**Mus musculus Baz2b Bromodomain adjacent to zinc finger domain protein 2B**

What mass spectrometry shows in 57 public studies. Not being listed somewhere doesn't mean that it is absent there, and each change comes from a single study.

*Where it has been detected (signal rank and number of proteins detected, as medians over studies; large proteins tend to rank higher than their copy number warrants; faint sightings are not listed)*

* B cells; #1500 of 6800 (2 studies, 1100 to 1900)
* MIN6 cells; #2000 of 8300 (1 study)
* Th17 cells; #1700 of 6000 (1 study)
* spinal cord macrophages; #2200 of 8400 (1 study)
* peritoneal exudate cells; #2200 of 4700 (1 study)
* IMG microglial cells; #2800 of 7700 (2 studies, 1900 to 3600)
* marginal zone B cells; #2300 of 4900 (1 study)
* splenic marginal zone B cells; #2300 of 4900 (1 study)
* spleen B cells; #2600 of 5900 (2 studies, 1000 to 4300)
* iKras PDAC cells; #2500 of 5100 (1 study)
* AML cells; #2600 of 5600 (1 study)
* E0771 cells; #2900 of 6000 (1 study)
* peritoneal mast cells; #2700 of 4700 (1 study)
* retina; #3000 of 5800 (1 study)
* osteoclasts; #2400 of 3400 (1 study)
* embryonic stem cells; #3400 of 6400 (5 studies, 2400 to 3900)
* Th2 cells; #3600 of 7200 (2 studies, 2800 to 4400)
* microglia; #3600 of 7000 (3 studies, 2300 to 4300)
* ML-1 cells; #3700 of 7000 (1 study)
* C2C12 cells; #3800 of 7200 (1 study)
* B16-F10 cells; #3900 of 7400 (1 study)
* blood progenitor cells; #4200 of 8300 (1 study)
* spleen; #4100 of 7600 (2 studies, 2100 to 6100)
* NIH-3T3 cells; #4000 of 6800 (1 study)
* femur; #3900 of 6200 (1 study)
* pancreatic epithelial cells; #3600 of 5400 (1 study)
* cortical neurons; #4600 of 8600 (1 study)
* somites; #4400 of 7800 (1 study)
* anterior presomitic mesoderm; #4500 of 7800 (1 study)
* ovary; #4600 of 7900 (1 study)
* posterior presomitic mesoderm; #4600 of 7800 (1 study)
* bone marrow inflammatory monocytes; #4300 of 6700 (1 study)
* forearm bone; #4300 of 6400 (1 study)
* bone marrow-derived macrophages; #4900 of 8000 (2 studies, 4800 to 5100)
* hepatoma cells; #5700 of 8600 (1 study)
* glomeruli; #6400 of 9700 (1 study)

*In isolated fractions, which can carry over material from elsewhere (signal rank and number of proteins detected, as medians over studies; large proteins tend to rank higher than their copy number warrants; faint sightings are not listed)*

* embryonic stem cells, chromatin; #760 of 3200 (2 studies, 710 to 800)
* pluripotent stem cells, chromatin; #1100 of 5600 (1 study)
* embryonic stem cells, nucleus; #870 of 3100 (1 study)
* C2C12 cells, nucleus; #1500 of 5800 (1 study)

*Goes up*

* 4 weeks vs 1 week of age [brain of C57BL/6J mice]: 1.7× (n=9)
* wild-type C. rodentium-attached cells (6 dpi) vs uninfected [EpCAM+ colonic epithelial cells sorted from distal colon of C57BL/6 mice]: 1.4× (n=3)
* CRM12 C. rodentium-attached cells (6 dpi) vs uninfected [EpCAM+ colonic epithelial cells sorted from distal colon of C57BL/6 mice]: 1.4× (n=3)
* mTOR inhibitor (48 h) vs untreated [mouse E14 embryonic stem cells]: 2.3× (n=3)
* wild-type Citrobacter rodentium infection vs uninfected [intestinal epithelial cells isolated from the colon of mice]: 1.3× (n=2)

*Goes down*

* LPS + IL-4 stimulation vs naive [primary B cells from mouse lymph nodes, activated in culture]: 6.6× (n=3)
* activated vs naive [primary B cells from mouse lymph nodes]: 1.7× (n=3)
* anti-CD40 (40 h) vs naive [B cells purified from lymph nodes of adult C57BL/6 mice]: 2.1× (n=3)
* anti-CD40 + IL-4 (40 h) vs naive [B cells purified from lymph nodes of adult C57BL/6 mice]: 1.8× (n=3)
* anti-IgM (40 h) vs naive [B cells purified from lymph nodes of adult C57BL/6 mice]: 1.9× (n=3)
* anti-IgM + anti-CD40 + IL-4 (40 h) vs naive [B cells purified from lymph nodes of adult C57BL/6 mice]: 3× (n=3)
* anti-IgM + IL-4 (40 h) vs naive [B cells purified from lymph nodes of adult C57BL/6 mice]: 2× (n=3)
* Compound 27 Elovl1 inhibitor (7 days) vs vehicle [membrane fraction of bone marrow cells from INR leukemic mice co-cultured with bone marrow endothelial cells]: 2.2× (n=3)
* CD3/CD28 activation for 48 h vs non-stimulated, empty vector [primary CD4+ T cells from mice transduced with an empty vector]: 1.7× (n=4)
* DSS colitis day 80 vs healthy [decellularized extracellular matrix of colon from mice]: 3.3× (n=5)
* 24 h of epiblast-like cell induction vs untreated [mouse embryonic stem cells (E14TG2a) differentiated towards epiblast-like cells]: 2× (n=4)
* 48 h of epiblast-like cell induction vs untreated [mouse embryonic stem cells (E14TG2a) differentiated towards epiblast-like cells]: quantified only in 0 min (n=4)
* 72 h of epiblast-like cell induction vs untreated [mouse embryonic stem cells (E14TG2a) differentiated towards epiblast-like cells]: 6.4× (n=4)
* XO vs XX wild type [female 1.8 XX mouse embryonic stem cells]: quantified only in XX wild type (n=6)
* IgE and IL-33 vs untreated [cultured primary mouse mast cells]: 1.5× (n=4)
* IL-4 and IL-33 vs untreated [cultured primary mouse mast cells]: 1.7× (n=4)
* IgE, IL-4 and IL-33 vs untreated [cultured primary mouse mast cells]: 2× (n=4)

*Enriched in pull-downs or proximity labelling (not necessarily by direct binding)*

* Mta2-GFP pull-down vs untagged control pull-down, both after Mbd3 deletion [anti-GFP pull-downs from nuclear extracts of mouse E14 embryonic stem cells]: quantified only in Mta2 bait Mbd3 deleted (n=3, technical repeats)
* TAF3 reader-BASU pull-down vs nuclear BASU alone [streptavidin pull-downs of nuclear lysates from mouse embryonic stem cells expressing BASU-tagged constructs]: 2.2× (n=4)
* Smarca5-FLAG pull-down vs untagged wild-type control pull-down [anti-FLAG pull-downs from nuclear lysates of mouse embryonic stem cells]: 12× (n=3)

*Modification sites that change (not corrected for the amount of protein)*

* S1437 phosphorylation (A2AUY4): JAK2 V617F vs wild-type JAK2, both untreated [mouse Ba/F3 pro-B cells expressing JAK2]: 1.9× lower (n=4)
* S1437 phosphorylation (A2AUY4): ruxolitinib and EPO vs EPO alone, wild-type JAK2 [mouse Ba/F3 pro-B cells expressing JAK2]: 1.7× lower (n=4)
* S1437 phosphorylation (A2AUY4): quizartinib (24 h) vs untreated [mouse Ba/F3 cells expressing FLT3-ITD with the insertion in the juxtamembrane domain]: 2.3× lower (n=4)
* S1437 phosphorylation (A2AUY4): 72 h of epiblast-like cell induction vs untreated [mouse embryonic stem cells (E14TG2a) differentiated towards epiblast-like cells]: 4.8× lower (n=4)
* S1600 phosphorylation (A2AUY4): JAK2 V617F vs wild-type JAK2, both untreated [mouse Ba/F3 pro-B cells expressing JAK2]: quantified only in WT untreated (n=4)
* S1600 phosphorylation (A2AUY4): EPO vs untreated, wild-type JAK2 [mouse Ba/F3 pro-B cells expressing JAK2]: quantified only in WT untreated (n=4)
* S611 and/or S613 phosphorylation (A2AUY4): EPO vs untreated, wild-type JAK2 [mouse Ba/F3 pro-B cells expressing JAK2]: quantified only in WT EPO (n=4)
* S611 and/or S613 phosphorylation (A2AUY4): ruxolitinib and EPO vs EPO alone, wild-type JAK2 [mouse Ba/F3 pro-B cells expressing JAK2]: quantified only in WT EPO (n=4)
* T1200 phosphorylation (A2AUY4): 72 h of epiblast-like cell induction vs untreated [mouse embryonic stem cells (E14TG2a) differentiated towards epiblast-like cells]: quantified only in 0 min (n=4)